**Erythrose 4-phosphate**

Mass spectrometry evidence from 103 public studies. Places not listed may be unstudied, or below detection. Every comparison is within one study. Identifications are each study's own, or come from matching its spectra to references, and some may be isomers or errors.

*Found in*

- liver (Mus musculus); 11 studies
- K562 cells (Homo sapiens); 4 studies
- heart (Mus musculus); 4 studies
- cultured cells (Saccharomyces cerevisiae); 4 studies
- left ventricle (Homo sapiens); 3 studies
- bone marrow-derived macrophages (Mus musculus); 3 studies
- infected red blood cells (Plasmodium falciparum with Homo sapiens); 3 studies
- larva (Danio rerio); 2 studies
- prostate cancer cell lines (Homo sapiens); 2 studies
- stomach cancer cell lines (Homo sapiens); 2 studies
- thyroid cancer cells (Homo sapiens); 2 studies
- urinary tract cancer cells (Homo sapiens); 2 studies
- blood plasma (Homo sapiens); 2 studies
- red blood cells (Homo sapiens); 2 studies
- urine (Homo sapiens); 2 studies
- right ventricle (Homo sapiens); 2 studies
- lung fibroblasts (Mus musculus); 2 studies
- cecal contents (Mus musculus); 2 studies
- skeletal muscle (Mus musculus); 2 studies
- brain (Mus musculus); 2 studies
- spleen (Mus musculus); 2 studies
- liver (Rattus norvegicus); 2 studies
- whole animal (Aphaenogaster picea); 1 study
- cultured cells (Bacillus subtilis); 1 study
- mother bulb (Corydalis yanhusuo); 1 study
- son bulb (Corydalis yanhusuo); 1 study
- fruit (Eriobotrya japonica); 1 study
- cultured cells (Escherichia coli); 1 study
- autonomic ganglia cancer cell lines (Homo sapiens); 1 study
- biliary tract cancer cell lines (Homo sapiens); 1 study
- bone cancer cell lines (Homo sapiens); 1 study
- breast cancer cell lines (Homo sapiens); 1 study
- central nervous system cancer cell lines (Homo sapiens); 1 study
- endometrium cancer cell lines (Homo sapiens); 1 study
- haematopoietic and lymphoid cancer cell lines (Homo sapiens); 1 study
- kidney cancer cell lines (Homo sapiens); 1 study
- large intestine cancer cell lines (Homo sapiens); 1 study
- liver cancer cell lines (Homo sapiens); 1 study
- lung cancer cell lines (Homo sapiens); 1 study
- esophagus cancer cell lines (Homo sapiens); 1 study
- ovary cancer cell lines (Homo sapiens); 1 study
- pancreas cancer cell lines (Homo sapiens); 1 study
- pleura cancer cell lines (Homo sapiens); 1 study
- salivary gland cancer cell lines (Homo sapiens); 1 study
- skin cancer cell lines (Homo sapiens); 1 study
- soft tissue cancer cell lines (Homo sapiens); 1 study
- upper aerodigestive tract cancer cell lines (Homo sapiens); 1 study
- glioma cells (Homo sapiens); 1 study
- small airway epithelial cells (Homo sapiens); 1 study
- small airway epithelial cells (Homo sapiens with Human metapneumovirus); 1 study
- small airway epithelial cells (Homo sapiens with Human respiratory syncytial virus); 1 study
- lung fibroblasts (Homo sapiens); 1 study
- neuroblastoma cell lines (Homo sapiens); 1 study
- osteosarcoma cell lines (Homo sapiens); 1 study
- ovarian cancer cell lines (Homo sapiens); 1 study
- pancreatic cancer cell lines (Homo sapiens); 1 study
- soft tissue sarcoma cells (Homo sapiens); 1 study
- upper aerodigestive cancer cells (Homo sapiens); 1 study
- HTR-8/SVneo cells (Homo sapiens); 1 study
- fibroblasts (Homo sapiens); 1 study
- NCI/ADR-RES cells (Homo sapiens); 1 study
- induced neurons (Homo sapiens); 1 study
- neutrophils (Homo sapiens); 1 study
- A375 cells (Homo sapiens); 1 study
- A549 cells (Homo sapiens); 1 study
- A549 cells (Homo sapiens with Rickettsia parkeri); 1 study
- xenograft tumor (Homo sapiens with Mus musculus); 1 study
- cortical organoids (Homo sapiens); 1 study
- U2OS cells (Homo sapiens); 1 study
- iPSC-derived cardiomyocytes (Homo sapiens); 1 study
- MIA PaCa-2 cells (Homo sapiens); 1 study
- iPSC-derived microglia (Homo sapiens); 1 study
- blood (Homo sapiens); 1 study
- A-498 cells (Homo sapiens); 1 study
- UMRC-2 cells (Homo sapiens); 1 study
- UMRC-6 cells (Homo sapiens); 1 study
- right atrium (Homo sapiens); 1 study
- bone marrow (Mus musculus); 1 study
- RAW264.7 cells (Mus musculus); 1 study
- RAW264.7 cells (Mus musculus with murine norovirus 1); 1 study
- blood plasma (Mus musculus); 1 study
- kidney cortex (Mus musculus); 1 study
- quadriceps muscle (Mus musculus); 1 study
- soft tissue sarcoma (Mus musculus); 1 study
- podocytes (Mus musculus); 1 study
- kidney (Mus musculus); 1 study
- heart ventricle (Mus musculus); 1 study
- stress erythroid progenitors (Mus musculus); 1 study
- red blood cells (Mus musculus); 1 study
- duodenum (Mus musculus); 1 study
- lung (Mus musculus); 1 study
- skeletal muscle (tibialis anterior) (Mus musculus); 1 study
- skeletal muscle (upper arm) (Mus musculus); 1 study
- hematopoietic stem and progenitor cells (Mus musculus); 1 study
- activated B cells (Mus musculus); 1 study
- choroid plexus (Mus musculus); 1 study
- hippocampus (Mus musculus); 1 study
- MEL cells (Mus musculus); 1 study
- small intestine (Mus musculus); 1 study
- frontal cortex (Mus musculus); 1 study
- cerebral cortex (Mus musculus); 1 study
- extensor digitorum longus muscle (Mus musculus); 1 study
- soleus muscle (Mus musculus); 1 study
- brown adipose tissue (Mus musculus); 1 study
- blood serum (Mus musculus); 1 study
- infected red blood cells (Plasmodium falciparum); 1 study
- cultured cells (Porphyromonas gingivalis); 1 study
- fruit (Prunus armeniaca); 1 study
- hippocampus (Rattus norvegicus); 1 study
- hypothalamus (Rattus norvegicus); 1 study
- gastrocnemius muscle (Rattus norvegicus); 1 study
- heart (Rattus norvegicus); 1 study
- kidney (Rattus norvegicus); 1 study
- lung (Rattus norvegicus); 1 study
- brown adipose tissue (Rattus norvegicus); 1 study
- right atrium (Rattus norvegicus); 1 study
- adult female worms (Schistosoma mansoni); 1 study
- tadpole (Xenopus tropicalis); 1 study
- endosperm (Zea mays); 1 study
- feces (microbial community with Mus musculus); 1 study

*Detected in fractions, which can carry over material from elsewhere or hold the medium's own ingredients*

- cardiac fibroblasts, culture medium (Homo sapiens); 1 study
- cultured cells, culture medium (Veillonella parvula); 1 study

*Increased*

- vemurafenib-resistant vs parental — human A375 melanoma cells — 1.8-fold (n=4)
- LPS priming and ATP stimulation vs untreated — bone marrow-derived macrophages from mice, cultured with L929-conditioned medium — 5-fold (n=4)
- MMV397264 vs DMSO — trophozoite-stage Plasmodium falciparum 3D7 parasites in cultured human red blood cells — 1.9-fold (n=4)
- GSH1 deletion vs wild type — Saccharomyces cerevisiae cells grown in synthetic complete medium — 2.2-fold (n=5)
- 0.15 mM MnCl2 for 60 min vs untreated, yqgC sodA deletion — Bacillus subtilis CU1065 cells grown in LB — 2.4-fold (n=3)
- high-sugar diet vs normal diet, both sated — heads of adult Drosophila melanogaster fed a high-sugar diet vs heads of adult Drosophila melanogaster fed a normal diet — 1.9-fold (n=4)
- refeeding on glucose (sated) vs fasted, high-sugar diet — heads of adult Drosophila melanogaster fed a high-sugar diet — 3.1-fold (n=4)
- Rev-erbα/β cardiomyocyte knockout vs wild type, both on chow diet — heart ventricle of male mice — 1.8-fold (n=3)
- atovaquone (10x IC50, 2.5 h) vs no drug — MACS-purified trophozoite-stage Plasmodium falciparum Dd2 infected red blood cells — 1.9-fold (n=3)
- pregnancy day 11-13 vs nulliparous — liver of female rats — 1.7-fold (n=4)
- pregnancy day 18-20 vs nulliparous — liver of female rats — 1.9-fold (n=6)
- lactation day 10 vs nulliparous — liver of female rats — 1.8-fold (n=5)
- adaptation to 25 uM cystine for 4 weeks vs control — human MiaPaCa-2 pancreatic cancer cells — 1.7-fold (n=3)
- insulin pre-perfusion before ischemia and reperfusion vs ischemia and reperfusion without insulin — right atrial tissue of ex vivo Langendorff-perfused rat hearts — 6.3-fold (n=3)
- ZT22 vs ZT10 in wild type — quadriceps muscle of 8-month-old male mice — 13-fold (n=3)
- AP20187 4 h vs vehicle, wild-type ATF4 — human U2OS osteosarcoma cells with AP20187-dimerizable PERK — 1.9-fold (n=3)
- AP20187 8 h vs vehicle, wild-type ATF4 — human U2OS osteosarcoma cells with AP20187-dimerizable PERK — 1.7-fold (n=3)
- AP20187 24 h vs vehicle, wild-type ATF4 — human U2OS osteosarcoma cells with AP20187-dimerizable PERK — 3.6-fold (n=3)
- AP20187 24 h vs vehicle, ATF4 knockout — human U2OS osteosarcoma cells with AP20187-dimerizable PERK — 2.7-fold (n=3)

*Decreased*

- ranolazine vs no ranolazine in vemurafenib-resistant cells — human A375 melanoma cells — 1.5-fold (n=4)
- ascorbate vs no ascorbate (24 h) — unpaired adult female Schistosoma mansoni worms cultured in vitro — 5.3-fold (n=5)
- 24 h fasted vs fed, both saline-treated — serum of adult male mice — 1.5-fold (n=4)
- 11 Gy irradiation vs not irradiated, both after saline infusion — stool of mice — 11-fold (n=4)
- 8 weeks endurance training vs sedentary control, males — gastrocnemius muscle powder of adult male F344 rats — 2.4-fold (n=5)
- high-sugar diet vs normal diet, both fasted — heads of adult Drosophila melanogaster fed a high-sugar diet vs heads of adult Drosophila melanogaster fed a normal diet — 3.1-fold (n=4)
- young (5-6 months) vs old (26 months), both untreated — hearts of 5-6-month-old C57BL/6 mice vs hearts of 26-month-old C57BL/6 mice — 1.9-fold (n=10)
- 100 nM folic acid vs 2,000 nM folic acid (6 days) — human K562 cells cultured in RPMI — 1.9-fold (n=4)
- ndufs2-/- vs wild type — whole 7-day-old zebrafish larvae — 3-fold (n=3)
- involution day 8 vs lactation day 10 — liver of female rats — 1.7-fold (n=5)
- involution day 10 vs lactation day 10 — liver of female rats — 2.1-fold (n=4)
- inosine vs vehicle, both in 2,000 nM folic acid — mouse erythroleukemia (MEL) cells — 1.5-fold (n=3)
- severe vs mild COVID-19 — neutrophils isolated from human blood — 21-fold (n=26)
- 9 Gy irradiation vs not irradiated, after saline infusion — red blood cells of mice — 1.7-fold (n=4)
- 11 Gy irradiation vs not irradiated, after saline infusion — red blood cells of mice — 1.5-fold (n=4)
- 42 days of cold storage vs 1 day — leukodepleted packed red blood cells from healthy adult donors in ACD-A/AS-3 additive solution, cold-stored — 1.6-fold (n=6)
- 25 min ischemia with 30 min reperfusion vs non-ischemic control — right atrial tissue of ex vivo Langendorff-perfused rat hearts — 4-fold (n=3)
- Berkeley sickle cell disease model vs wild type — spleen of aged C57BL/6 mice — 2.8-fold (n=8)

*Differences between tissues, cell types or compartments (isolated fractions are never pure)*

- kidney vs liver — Mus musculus — quantified only in liver (n=3)